YKT6 – Synaptobrevin homolog YKT6, Saccharomyces cerevisiae

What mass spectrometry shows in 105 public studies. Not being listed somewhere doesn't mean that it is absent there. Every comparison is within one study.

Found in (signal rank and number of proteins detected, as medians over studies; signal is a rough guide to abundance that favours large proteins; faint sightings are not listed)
cultured cells [no. 580 of 2900 (89 studies, middle half 470 to 710)]
meiotic cells [no. 610 of 2600 (1 study)]
colonies [no. 870 of 2500 (1 study)]

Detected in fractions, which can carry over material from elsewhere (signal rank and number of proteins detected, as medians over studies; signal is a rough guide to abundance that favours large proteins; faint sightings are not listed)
cultured cells, nucleus [no. 160 of 3300 (1 study)]
cultured cells, ER membranes, Elo3 immunoisolation [no. 230 of 2100 (1 study)]
cultured cells, carbonate-washed membranes [no. 280 of 2900 (1 study)]
cultured cells, vacuolar membrane [no. 290 of 2600 (1 study)]
cultured cells, vacuoles [no. 360 of 1600 (2 studies, 350 to 360)]
cultured cells, mitochondria [no. 610 of 3500 (2 studies, 520 to 700)]
cultured cells, insoluble fraction [no. 580 of 3000 (2 studies, 510 to 650)]
cultured cells, 12,000 g pellet [no. 650 of 3600 (1 study)]
cultured cells, soluble fraction [no. 560 of 2700 (1 study)]
cultured cells, crude membranes [no. 660 of 3500 (1 study)]
cultured cells, cytosol [no. 570 of 2600 (1 study)]
cultured cells, ER membranes, Rtn1 immunoisolation [no. 460 of 1600 (1 study)]
cultured cells, 24,000 g pellet [no. 720 of 3400 (1 study)]
cultured cells, 6,000 g pellet [no. 840 of 4000 (1 study)]
cultured cells, chromatin [no. 1100 of 4300 (2 studies, 1000 to 1100)]
cultured cells, 3,000 g pellet [no. 1200 of 3900 (1 study)]

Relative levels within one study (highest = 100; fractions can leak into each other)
fractions of cultured cells: ER membranes, Rtn1 immunoisolation 100, carbonate-washed membranes 93, crude membranes 48, whole 32
fractions of cultured cells: 50 kDa filter retentate 100, 100 kDa filter retentate 34, 30 kDa filter retentate 12
fractions of cultured cells: cytosol 100, 12,000 g pellet 95, 6,000 g pellet 89, 24,000 g pellet 72, down to 78,000 g pellet 24

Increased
Saccharomyces cerevisiae chemostat cultures at dilution rate 0.2 per hour; nitrogen limitation (C/N 30) vs carbon limitation: 2.1x (n=2)
Saccharomyces cerevisiae chemostat cultures at dilution rate 0.2 per hour; nitrogen limitation (C/N 50) vs carbon limitation: 3.6x (n=2)
Saccharomyces cerevisiae chemostat cultures at dilution rate 0.2 per hour; nitrogen limitation (C/N 115) vs carbon limitation: 3.6x (n=2)
Saccharomyces cerevisiae BY4741 yeast cells; spe1 deletion vs wild type, both under 6 h nitrogen starvation: 1.6x (n=4)

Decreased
Saccharomyces cerevisiae cells in culture, treated with bortezomib; heat stress 37 °C for 30 min vs 25 °C, both with bortezomib: 1.8x (n=3)
Saccharomyces cerevisiae cells; ethanol vs glucose as carbon source, wild type: 1.7x (n=4)

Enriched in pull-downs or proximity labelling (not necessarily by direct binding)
GFP-Trap pull-downs from baker's yeast cells; Utp18-GFP pull-down vs GFP alone, both with b2-DHFR clogger induced: quantified only in Utp18 clogger (n=4)
streptavidin pull-downs from Saccharomyces cerevisiae cells overexpressing Pex3 under the TEF1 promoter, grown in YPAD with biotin; Pex3-TurboID pull-down vs control without TurboID, both with 100 µM biotin for 3 h: quantified only in Pex3-TurboID (n=3)
streptavidin pull-downs from biotin-labelled Saccharomyces cerevisiae cells treated with rapamycin (200 ng/ml, 30 min); TurboID-V5-Rts3 vs TurboID-V5-Envy: 2.4x (n=3)

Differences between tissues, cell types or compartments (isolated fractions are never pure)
Saccharomyces cerevisiae cells expressing Elo3 bait grown in SCD complete medium; Elo3-isolated ER membranes vs whole cell lysate: 4.2x higher (n=3)
Saccharomyces cerevisiae cells expressing Rtn1 bait grown in SCD complete medium; Rtn1-isolated ER membranes vs whole cell lysate: 4.8x higher (n=3)

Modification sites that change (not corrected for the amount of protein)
S176 phosphorylation (P36015): Saccharomyces cerevisiae cells grown in synthetic dextrose complete medium; rapamycin for 1 h vs untreated, in npr1 deletion cells: 3.1x higher (n=3)
S178 phosphorylation (P36015): Saccharomyces cerevisiae cells grown in SD medium; 8 days of starvation vs exponential growth, both untreated: quantified only in exponential untreated (n=3)
S178 phosphorylation (P36015): Saccharomyces cerevisiae BY4741 cells; starvation vs exponential growth: 7.9x lower (n=2)
S182 phosphorylation (P36015): Saccharomyces cerevisiae cells grown in synthetic dextrose complete medium; rapamycin for 1 h vs untreated, in npr1 deletion cells: 2.2x higher (n=3)
S182 phosphorylation (P36015): Saccharomyces cerevisiae cells grown in SD medium; heat shock vs exponential growth, both untreated: 2.8x lower (n=3)
S182 phosphorylation (P36015): Saccharomyces cerevisiae wild-type cells grown in synthetic dextrose complete medium; nitrogen starvation vs exponential growth, wild type: 3.6x higher (n=6)
S182 phosphorylation (P36015): Saccharomyces cerevisiae BY4741 cells; starvation vs exponential growth: 3.1x lower (n=2)
S183 phosphorylation (P36015): Saccharomyces cerevisiae wild-type cells grown in synthetic dextrose complete medium; nitrogen starvation vs exponential growth, wild type: 2.3x higher (n=6)